== Prpf3, U4/U6 small nuclear ribonucleoprotein Prp3, Mus musculus [Q922U1] (entries 1 to 161 of 322) ==

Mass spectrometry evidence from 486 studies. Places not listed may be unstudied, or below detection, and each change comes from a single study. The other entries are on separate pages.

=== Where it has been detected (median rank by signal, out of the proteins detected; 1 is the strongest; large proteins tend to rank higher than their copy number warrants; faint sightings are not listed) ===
- CGR8 cells; #490 of 6000 (1 study)
- spermatogonia; #520 of 5900 (2 studies, 350 to 680)
- spermatocytes; #600 of 7000 (1 study)
- embryo head; #620 of 7400 (1 study)
- Th2 cells; #630 of 7200 (2 studies, 270 to 1000)
- lymph node T cells; #670 of 7000 (1 study)
- E0771 cells; #680 of 6000 (1 study)
- activated CD4+ T cells; #610 of 4600 (2 studies, 580 to 640)
- B16-F10 cells; #870 of 7400 (1 study)
- hepatoma cells; #950 of 8600 (1 study)
- colon epithelium (Mus musculus with Citrobacter rodentium); #860 of 6300 (1 study)
- KP-1 cells; #680 of 3600 (1 study)
- hematopoietic stem cells; #810 of 4900 (2 studies, 660 to 960)
- podocytes; #1000 of 7400 (1 study)
- Th17 cells; #790 of 4600 (2 studies, 250 to 1300)
- pluripotent stem cells; #990 of 7000 (1 study)
- retinal progenitor cells; #820 of 4700 (1 study)
- naive CD8+ T cells; #820 of 4700 (2 studies, 680 to 960)
- blood progenitor cells; #1100 of 8300 (1 study)
- MutuDC cells; #1000 of 6400 (1 study)
- naive CD4+ T cells; #770 of 3500 (4 studies, 500 to 1100)
- embryonic stem cells; #930 of 5000 (25 studies, middle half 850 to 1100)
- activated B cells; #1200 of 7800 (2 studies, 990 to 1300)
- KPK cells; #810 of 3700 (1 study)
- immortalized macrophages; #790 of 3400 (2 studies, 630 to 940)
- spleen B cells; #1000 of 5900 (2 studies, 1000 to 1100)
- inhibitory forebrain neurons; #830 of 3800 (1 study)
- forebrain excitatory neurons; #940 of 4700 (1 study)
- embryo; #1100 of 5700 (1 study)
- LLC cells; #1000 of 5500 (1 study)
- NSC-34 cells; #1200 of 6300 (1 study)
- MEF cells; #1000 of 5100 (1 study)
- thymus; #1300 of 7900 (2 studies, 1200 to 1400)
- BMA3.1A7 cells; #1100 of 5500 (1 study)
- gastruloids; #1100 of 5000 (1 study)
- fibroblasts; #1200 of 6400 (2 studies, 920 to 1500)
- pancreatic cancer organoids; #1100 of 5100 (1 study)
- bone marrow pro/pre-B cells; #990 of 4200 (1 study)
- preCFU-E bone marrow progenitors; #1000 of 4400 (1 study)
- Neuro-2a cells; #1300 of 6900 (3 studies, 1000 to 1800)
- primary myoblasts; #1100 of 5000 (2 studies, 760 to 1500)
- preMegE bone marrow progenitors; #1000 of 4200 (1 study)
- mini-oocytes; #1200 of 6000 (1 study)
- head; #1200 of 5800 (1 study)
- CD8+ T cells; #1300 of 6600 (13 studies, middle half 1100 to 1500)
- T cells; #1300 of 6100 (3 studies, 1100 to 1400)
- BV-2 cells; #1300 of 6000 (5 studies, 900 to 1800)
- anterior presomitic mesoderm; #1400 of 7500 (1 study)
- peritoneal exudate cells; #1100 of 4700 (1 study)
- lung fibroblasts; #1400 of 7100 (1 study)
- B cells; #1300 of 6000 (3 studies, 960 to 1600)
- MH22a cells; #1300 of 6300 (1 study)
- cytotoxic T cells; #1400 of 6600 (5 studies, 1200 to 1500)
- posterior presomitic mesoderm; #1400 of 7400 (1 study)
- hepatocytes; #1400 of 7100 (2 studies, 1200 to 1600)
- leukemia stem cells; #1300 of 6100 (2 studies, 1300 to 1400)
- cardiac outflow tract; #1300 of 6200 (1 study)
- Pfa1 cells; #1100 of 4100 (1 study)
- CD4+ T cells; #1400 of 6600 (8 studies, middle half 900 to 1700)
- J774A.1 cells; #1300 of 5900 (1 study)
- N9 microglia; #1400 of 6300 (1 study)
- colon epithelial cells; #1300 of 5800 (4 studies, 1300 to 1700)
- T-cell blasts; #1200 of 4100 (1 study)
- glomeruli; #1800 of 9700 (1 study)
- cortical neurons (Mus musculus with West Nile virus); #1300 of 4800 (1 study)
- intestinal crypts; #1100 of 3800 (2 studies, 860 to 1400)
- dorsal root ganglion macrophages; #780 of 1900 (1 study)
- Ba/F3 cells; #1300 of 4900 (3 studies, 1200 to 1400)
- cortical thymic epithelial cells; #1000 of 2900 (1 study)
- NIH-3T3 cells; #1300 of 4900 (7 studies, 640 to 2000)
- round spermatids; #1500 of 6100 (2 studies, 900 to 2000)
- spinal cord stem cell cultures; #1300 of 4900 (1 study)
- LM3 cells; #1500 of 5800 (1 study)
- pancreatic epithelial cells; #1400 of 5400 (1 study)
- somites; #1700 of 7500 (1 study)
- IMG microglial cells; #1800 of 7700 (2 studies, 1300 to 2200)
- bone marrow inflammatory monocytes; #1600 of 6700 (1 study)
- immortalized bone marrow-derived macrophages; #1300 of 4400 (5 studies, 1300 to 2500)
- blastocyst; #1400 of 4400 (3 studies, 1300 to 1900)
- neural retina; #1600 of 6200 (2 studies, 1500 to 1800)
- liver sinusoidal endothelial cells; #1700 of 6500 (1 study)
- induced regulatory T cells; #1300 of 3800 (1 study)
- Pfa1 embryonic fibroblasts; #1100 of 2800 (1 study)
- RAW264.7 cells; #1500 of 5100 (4 studies, 600 to 1600)
- glomerulus; #1500 of 5100 (4 studies, 1300 to 2700)
- mIMCD-3 cells; #1500 of 5100 (2 studies, 870 to 2200)
- microglia; #1700 of 6100 (8 studies, middle half 1400 to 2400)
- tenocytes; #1700 of 6200 (1 study)
- embryonic cerebral cortex; #1700 of 6200 (2 studies, 1500 to 1900)
- B16 cells; #1700 of 5600 (1 study)
- spinal cord neural stem cells; #1600 of 5400 (1 study)
- natural killer cells; #1500 of 4600 (2 studies, 980 to 2100)
- lineage-negative bone marrow cells; #1400 of 4000 (1 study)
- spleen; #2000 of 7500 (9 studies, middle half 1500 to 2200)
- lung adenocarcinoma cells; #1700 of 5500 (1 study)
- muscle stem cells; #1700 of 5900 (2 studies, 1600 to 1900)
- blood basophils; #1400 of 3700 (1 study)
- embryonic fibroblasts; #1700 of 5500 (23 studies, middle half 1200 to 2100)
- spinal cord macrophages; #2100 of 8400 (1 study)
- AML cells; #1700 of 5600 (1 study)
- lung tumor-derived cells; #990 of 1800 (1 study)
- neocortex; #1700 of 5100 (1 study)
- neural stem cells; #1500 of 4000 (3 studies, 1100 to 1700)
- marginal zone B cells; #1600 of 4900 (1 study)
- splenic marginal zone B cells; #1600 of 4900 (1 study)
- neuroblastoma tumor; #2100 of 8200 (2 studies, 1400 to 2800)
- cortical neurons; #1800 of 5800 (6 studies, 770 to 2800)
- diaphragm; #1900 of 6100 (1 study)
- peritoneal mast cells; #1600 of 4700 (1 study)
- subcutaneous white adipose tissue; #2000 of 7100 (2 studies, 550 to 3500)
- bone marrow monocytes; #1600 of 4100 (1 study)
- mast cells; #2000 of 6600 (1 study)
- femur; #2000 of 6200 (1 study)
- primary neurons; #2400 of 9200 (1 study)
- bone marrow; #2200 of 7600 (2 studies, 2100 to 2300)
- hematopoietic progenitor cells; #2000 of 6600 (1 study)
- ML-1 cells; #2100 of 7000 (1 study)
- bone marrow neutrophils; #1600 of 4000 (3 studies, 1200 to 1800)
- cancer-associated fibroblasts; #1900 of 5500 (1 study)
- cardiac endothelial cells; #1200 of 2100 (1 study)
- pre-B cells; #1400 of 3000 (2 studies, 930 to 1900)
- pancreatic cancer cells; #2200 of 7100 (1 study)
- Hoxb8-FL cells; #1300 of 2600 (1 study)
- peritoneal macrophages; #2100 of 6800 (1 study)
- Hoxb8 progenitor cells; #1800 of 4800 (1 study)
- small intestine epithelium; #1700 of 4200 (2 studies, 1100 to 2300)
- C2C12 cells; #2100 of 6100 (2 studies, 1500 to 2600)
- RIL-175 cells; #1200 of 1900 (1 study)
- intestinal epithelial cells; #2300 of 7300 (1 study)
- colon (Mus musculus with Citrobacter rodentium); #1900 of 4700 (1 study)
- EpH4 cells; #1200 of 1800 (1 study)
- bone marrow-derived macrophages; #2100 of 6100 (9 studies, middle half 2000 to 2200)
- jejunum; #2200 of 6700 (2 studies, 1400 to 3100)
- nucleus pulposus; #1800 of 4300 (1 study)
- liver endothelial cells; #1700 of 4100 (1 study)
- pelvis; #2200 of 6100 (1 study)
- Hepa 1-6 cells; #2200 of 6100 (2 studies, 1300 to 3000)
- small cell lung cancer cells; #2100 of 5700 (1 study)
- forearm bone; #2200 of 6400 (1 study)
- lung neutrophils; #1800 of 4000 (2 studies, 1400 to 2200)
- testis; #2400 of 7200 (5 studies, 1500 to 2700)
- Y1 cells; #1700 of 3400 (1 study)
- glomerular endothelial cells; #1900 of 4000 (1 study)
- cerebellum; #2400 of 6600 (5 studies, 1900 to 3300)
- oocytes; #2000 of 4700 (2 studies, 1900 to 2100)
- tail tendon; #1400 of 2300 (1 study)
- lung; #2300 of 6300 (14 studies, middle half 2100 to 2900)
- forebrain; #2600 of 7600 (1 study)
- mammary tumor cells; #1600 of 2800 (2 studies, 1500 to 1600)
- MIN6 cells; #2200 of 5600 (2 studies, 1700 to 2700)
- epididymal white adipose tissue; #2300 of 6200 (3 studies, 830 to 3900)
- intestinal organoids; #2200 of 5300 (2 studies, 1500 to 2800)
- CLU177 cells; #1900 of 4100 (1 study)
- C2C12 myotubes; #2200 of 5400 (2 studies, 2000 to 2400)
- RAW264.7 cells (Mus musculus with Streptococcus suis); #1600 of 2800 (1 study)
- cortical GFP-negative cells; #1900 of 3900 (2 studies, 570 to 3200)
- retina; #2100 of 4800 (7 studies, 440 to 3000)
- ovary; #2500 of 6900 (2 studies, 1700 to 3400)
- cortical astrocytes; #2500 of 6500 (1 study)
- intestine; #2700 of 7800 (2 studies, 1900 to 3600)
- colon; #2800 of 8200 (4 studies, 410 to 3700)